# Bacteroides thetaiotaomicron DUF5119 domain-containing protein (BT_3433)

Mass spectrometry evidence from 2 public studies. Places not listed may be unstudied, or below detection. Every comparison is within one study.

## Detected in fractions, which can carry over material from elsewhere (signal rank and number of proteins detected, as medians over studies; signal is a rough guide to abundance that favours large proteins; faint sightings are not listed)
• cultured cells, outer membrane vesicles [rank 120 of 760 (1 study)]
• cultured cells, membranes [rank 680 of 3200 (1 study)]

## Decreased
• outer membrane vesicles from cultures of Bacteroides thetaiotaomicron VPI-5482 | glucose-6-phosphate dehydrogenase (BT1221) deletion vs wild type | 2.1x (n=5)